== BT_3303 (ATP-dependent RNA helicase), Bacteroides thetaiotaomicron ==

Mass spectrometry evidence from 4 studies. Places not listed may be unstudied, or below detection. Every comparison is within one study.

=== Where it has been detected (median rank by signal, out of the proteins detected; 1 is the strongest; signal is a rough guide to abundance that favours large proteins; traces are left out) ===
cultured cells | #860 of 2000 (3 studies, 700 to 930)
cultured cells (Bacteroides thetaiotaomicron with Agathobacter rectalis) | #1000 of 2000 (1 study)

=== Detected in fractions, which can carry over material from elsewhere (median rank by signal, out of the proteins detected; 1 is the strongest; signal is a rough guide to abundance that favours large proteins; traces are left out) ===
cultured cells, membranes | #530 of 3200 (1 study)